**1700037H04Rik, RIKEN cDNA 1700037H04 gene, Mus musculus**

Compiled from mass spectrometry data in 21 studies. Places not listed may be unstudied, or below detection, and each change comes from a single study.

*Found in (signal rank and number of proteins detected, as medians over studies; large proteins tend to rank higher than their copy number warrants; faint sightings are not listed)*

  neural progenitor cells; no. 880 of 6300 (1 study)
  C2C12 cells; no. 970 of 7200 (1 study)
  IMG microglial cells; no. 1800 of 7700 (2 studies)
  Hepa 1-6 cells; no. 1400 of 4500 (1 study)
  reticulocytes; no. 1200 of 2000 (1 study)
  stomach; no. 2600 of 7700 (1 study)
  pluripotent stem cells; no. 2600 of 7000 (1 study)
  bone marrow inflammatory monocytes; no. 2700 of 6700 (1 study)
  midbrain; no. 2500 of 5100 (1 study)
  aorta; no. 2500 of 4800 (1 study)
  CD4+ T cells; no. 3200 of 7500 (2 studies, 3000 to 3400)
  posterior presomitic mesoderm; no. 3400 of 7400 (1 study)
  somites; no. 3500 of 7500 (1 study)
  anterior presomitic mesoderm; no. 3700 of 7500 (1 study)
  Th2 cells; no. 3900 of 7100 (1 study)
  lung; no. 4200 of 7900 (1 study)
  heart; no. 3500 of 5700 (2 studies, 3300 to 3800)
  intestine; no. 4400 of 8000 (1 study)
  pancreatic islets; no. 4100 of 5900 (1 study)

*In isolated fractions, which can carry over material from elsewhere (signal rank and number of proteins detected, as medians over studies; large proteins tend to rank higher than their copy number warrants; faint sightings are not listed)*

  C2C12 cells, cytoplasm; no. 880 of 6900 (1 study)
  striatum, synaptosomes; no. 2200 of 7800 (1 study)

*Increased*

  IgE, IL-4 and IL-33 vs untreated — cultured primary mouse mast cells — 1.8-fold (n=4)
  beta-cell Vps41 knockout vs floxed control — pancreatic islets of female mice — 1.9-fold (n=3)

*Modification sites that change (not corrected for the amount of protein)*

  S26 phosphorylation (H7BXB9): high KCl (56 mM, 5 min) vs low KCl (5.6 mM, 5 min) — cultured hippocampal neurons from mouse embryos (DIV21) — 1.4-fold higher (n=4)
  S26 phosphorylation (H7BXB9): pilocarpine-induced status epilepticus vs mock treatment, both 4 h after, diazepam given to both — hippocampus of adult male C57BL/6N mice — 1.6-fold lower (n=4)